== Mus musculus Dph5 – Diphthine methyl ester synthase ==

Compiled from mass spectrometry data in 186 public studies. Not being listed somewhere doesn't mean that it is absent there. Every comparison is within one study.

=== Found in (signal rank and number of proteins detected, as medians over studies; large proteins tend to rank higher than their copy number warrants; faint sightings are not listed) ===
• activated CD4+ T cells | #860 of 4600 (2 studies, 780 to 940)
• marginal zone B cells | #1200 of 4900 (1 study)
• splenic marginal zone B cells | #1200 of 4900 (1 study)
• spinal cord stem cell cultures | #2100 of 7700 (1 study)
• neuroblastoma tumor | #2300 of 8200 (2 studies, 1900 to 2700)
• small cell lung cancer cells | #1900 of 5700 (1 study)
• activated splenocytes | #1900 of 5000 (1 study)
• BV-2 cells | #1900 of 5200 (2 studies, 1400 to 2400)
• Hepa 1-6 cells | #2100 of 6100 (2 studies, 2000 to 2100)
• E0771 cells | #2200 of 6000 (1 study)
• gonadal white adipocytes | #2500 of 7600 (1 study)
• fetal liver HSPCs | #1800 of 3800 (1 study)
• granulosa cells | #1700 of 3200 (1 study)
• naive CD4+ T cells | #2000 of 4200 (2 studies, 1500 to 2500)
• blood progenitor cells | #2800 of 8300 (1 study)
• lens fiber cells | #1500 of 2300 (1 study)
• N9 microglia | #2700 of 6300 (1 study)
• naive CD8+ T cells | #2200 of 4300 (1 study)
• immortalized macrophages | #2400 of 4900 (1 study)
• reticulocytes | #1800 of 2700 (1 study)
• pluripotent stem cells | #3000 of 7000 (1 study)
• soleus muscle | #2500 of 5100 (2 studies, 2000 to 3100)
• Ba/F3 cells | #2400 of 4300 (2 studies, 2000 to 2700)
• immortalized bone marrow-derived macrophages | #2900 of 6300 (1 study)
• spleen T cells | #2100 of 3300 (1 study)
• NSC-34 cells | #2900 of 6300 (1 study)
• CD8+ T cells | #3000 of 6700 (9 studies, middle half 2100 to 3200)
• hematopoietic progenitor cells | #3000 of 6600 (1 study)
• primary myoblasts | #2900 of 6000 (1 study)
• MIN6 cells | #3400 of 8300 (1 study)
• T-cell blasts | #2400 of 4100 (1 study)
• C2C12 cells | #3000 of 6100 (2 studies, 2700 to 3200)
• LLC cells | #2800 of 5500 (1 study)
• CD4+ T cells | #3400 of 7100 (7 studies, 2200 to 4000)
• iKras PDAC cells | #3000 of 5100 (1 study)
• embryonic stem cells | #3200 of 6000 (12 studies, middle half 3000 to 4100)
• T cells | #3400 of 6800 (2 studies, 3300 to 3500)
• RAW264.7 cells | #3000 of 5300 (3 studies, 2300 to 3400)
• activated B cells | #3700 of 7800 (2 studies, 3400 to 4000)
• B16 cells | #3200 of 5600 (1 study)
• NIH-3T3 cells | #3500 of 6800 (2 studies, 3200 to 3900)
• MH22a cells | #3400 of 6300 (1 study)
• IMG microglial cells | #3800 of 7700 (2 studies)
• gastruloids | #3100 of 5000 (1 study)
• AML cells | #3300 of 5600 (1 study)
• BMA3.1A7 cells | #3300 of 5500 (1 study)
• cancer-associated fibroblasts | #3300 of 5500 (1 study)
• kidney | #4100 of 8700 (2 studies, 3800 to 4500)
• Neuro-2a cells | #3900 of 7200 (2 studies, 3100 to 4600)
• B cells | #3900 of 7500 (1 study)
• LM3 cells | #3500 of 5800 (1 study)
• cytotoxic T cells | #3700 of 6700 (4 studies, 3500 to 3800)
• mIMCD3 cells | #3400 of 5400 (1 study)
• liver | #3700 of 6400 (22 studies, middle half 3100 to 4200)
• bEnd.3 cells | #3400 of 5300 (2 studies, 3300 to 3500)
• tenocytes | #3700 of 6200 (1 study)
• brown adipose tissue | #3700 of 6000 (2 studies, 3500 to 3900)
• embryonic fibroblasts | #4000 of 6800 (13 studies, middle half 3400 to 4300)
• spleen B cells | #3700 of 5900 (2 studies, 3500 to 4000)
• pancreatic cancer cells | #4100 of 7100 (1 study)
• midbrain | #3500 of 5100 (1 study)
• spleen | #4400 of 7800 (6 studies, 1600 to 5900)
• bone marrow-derived macrophages | #4200 of 7100 (4 studies, 3700 to 5300)
• thymus | #4400 of 7900 (2 studies, 4000 to 4800)
• diaphragm | #3900 of 6100 (1 study)
• lymph node T cells | #4200 of 7000 (1 study)
• sciatic nerve | #4200 of 7000 (3 studies, 4000 to 4900)
• peritoneal macrophages | #4200 of 6800 (1 study)
• lung tumor | #3800 of 5500 (1 study)
• embryo head | #4400 of 7400 (1 study)
• ovary | #4500 of 7900 (1 study)
• cortical astrocytes | #4100 of 6500 (1 study)
• paw skin | #4300 of 6900 (2 studies, 4200 to 4500)
• striatum | #4400 of 7000 (2 studies, 3200 to 5500)
• ML-1 cells | #4400 of 7100 (1 study)
• CGR8 cells | #4100 of 6000 (1 study)
• MutuDC cells | #4300 of 6400 (1 study)
• somites | #4600 of 7500 (1 study)
• J774A.1 cells | #4100 of 5900 (1 study)
• anterior presomitic mesoderm | #4600 of 7500 (1 study)
• Th2 cells | #4600 of 7200 (2 studies, 4300 to 4800)
• splenic red pulp macrophages | #4400 of 6400 (1 study)
• adipose tissue | #4400 of 6500 (1 study)
• posterior presomitic mesoderm | #4700 of 7400 (1 study)
• spinal cord macrophages | #5000 of 8400 (1 study)
• small intestine | #4500 of 6900 (1 study)
• cultured microglia | #4600 of 7000 (1 study)
• podocytes | #4900 of 7400 (1 study)
• bone marrow | #4900 of 7600 (2 studies, 4200 to 5700)
• spermatogonia | #4900 of 7300 (1 study)
• hippocampus | #5000 of 7600 (2 studies, 4600 to 5500)
• microglia | #5000 of 7400 (3 studies, 3900 to 5000)
• lung | #5300 of 8000 (2 studies, 4300 to 6400)
• fibroblasts | #5300 of 7900 (1 study)
• B16-F10 cells | #5100 of 7400 (1 study)
• testis | #5500 of 8400 (3 studies, 4000 to 7200)
• primary neurons | #5900 of 9200 (1 study)
• dorsal root ganglion | #5800 of 8800 (2 studies, 5400 to 6300)
• colon | #6200 of 9400 (2 studies, 5700 to 6700)
• brain | #6300 of 9400 (3 studies, 3300 to 6400)

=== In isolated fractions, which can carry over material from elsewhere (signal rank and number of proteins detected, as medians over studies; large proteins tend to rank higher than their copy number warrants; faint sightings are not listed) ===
• mesothelial cells, cytosol | #1100 of 4200 (1 study)
• brain endothelial cells, extracellular vesicles | #1300 of 4900 (1 study)
• small intestinal epithelial cells, cytosol | #1500 of 4900 (1 study)
• bone marrow, cytoplasm | #2100 of 7300 (1 study)

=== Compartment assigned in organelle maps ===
• cytoplasm | liver

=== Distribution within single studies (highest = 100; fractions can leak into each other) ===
• BV-2 cells 100, cultured microglia 15, microglia 5
• fractions of neural stem cells: cytosol 100, whole 45, nucleus 12

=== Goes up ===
• primary B cells from mouse lymph nodes, activated in culture; LPS + IL-4 stimulation vs naive: 3× (n=3)
• primary B cells from mouse lymph nodes; activated vs naive: 2.5× (n=3)
• CD19+ B cells sorted from lymph nodes of adult C57BL/6 mice; LPS and IL-4 (24 h) vs naive: 3.6× (n=3)
• splenic CD23+ B cells from mice, purified and stimulated in vitro; TLR9 ligand added vs none, in wild-type B cells stimulated with anti-IgM and anti-CD40: 1.6× (n=4)
• splenic CD23+ B cells from mice, purified and stimulated in vitro; TLR9 ligand added vs none, in Rock1 knockout B cells stimulated with anti-IgM and anti-CD40: 1.6× (n=4)
• B cells purified from lymph nodes of adult C57BL/6 mice; anti-CD40 (40 h) vs naive: 1.8× (n=3)
• B cells purified from lymph nodes of adult C57BL/6 mice; anti-CD40 + IL-4 (40 h) vs naive: 2.6× (n=3)
• B cells purified from lymph nodes of adult C57BL/6 mice; anti-IgM (40 h) vs naive: 2.6× (n=3)
• B cells purified from lymph nodes of adult C57BL/6 mice; anti-IgM + anti-CD40 (40 h) vs naive: 3.1× (n=3); this study has 2 more such comparisons
• medium conditioned for 24 h by gonadal white adipose tissue adipocytes from high-fat-diet-fed mice; medium from Atg7 knockout adipocytes vs medium from wild type adipocytes, both on high-fat diet: 1.6× (n=4)
• heart tissue of mice; heterozygous Chchd10 mutant knock-in vs wild type: 2.6× (n=4)
• hearts of adult C57BL/6J mice; Alpk3 W1538X mutant (control AAV9) vs wild type: 1.7× (n=5)
• immortalized adult-derived mouse microglial (IMG) cells; Kdm5b knockout pool vs wild type, both with 50 mM ethanol for 24 h: 1.6× (n=3)
• immortalised bone marrow-derived macrophages (iBMDM) from mice, control sgRNA; LPS (12 h) vs untreated: quantified only in WT LPS 12 h (n=4)
• mouse MBEC4 brain microvascular endothelial cells; low arginine vs normal arginine medium, both with GCN2iB: 1.5× (n=3)
• mouse NIH-3T3 fibroblasts; valinomycin vs vehicle: 1.9× (n=3)
• mouse NIH/3T3 fibroblasts; cycloheximide vs control: 1.5× (n=4)
• in vitro polarised CD4+ T cells from spleen and lymph nodes of mice; pathogenic Th2 (TSLP + anti-GITR) vs classical Th2 polarisation, in HDAC1 knockout cells: 1.5× (n=4)

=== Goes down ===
• splenic follicular B cells from mice, sorted and activated in culture with anti-IgM and IL-4 for 24 h; Myc knockout vs control: 3× (n=3)
• primary B cells from mouse lymph nodes, activated in culture; rapamycin vs no rapamycin, both with anti-IgM + anti-CD40 + IL-4: 2.1× (n=3)
• mouse embryonic fibroblasts and early iPSC colonies during reprogramming with Yamanaka factors; CYLD-deficient vs wild-type, day 3 of reprogramming: 1.6× (n=3)
• mouse MH22a hepatoma cells; tirapazamine-resistant subline (kept in 5 µM tirapazamine) vs parental line: 1.6× (n=3)

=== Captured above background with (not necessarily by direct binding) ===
• streptavidin pull-downs of biotin-tetrazine clicked proteins from mouse DC2.4 dendritic cells; 10 µM sterculic acid vs vehicle, no LPS: 2.7× (n=3)
• streptavidin pull-downs of biotin-tetrazine clicked proteins from mouse DC2.4 dendritic cells; 10 µM sterculic acid vs vehicle, both after 100 ng/mL LPS for 24 h: 3× (n=3)

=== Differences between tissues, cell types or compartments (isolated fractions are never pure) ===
• Mus musculus; kidney vs brain: 1.5× higher (n=2)
• Mus musculus; liver vs brain: 1.6× higher (n=2)
• mouse neural stem cells; nucleus vs cytosol: 8.2× lower (n=4)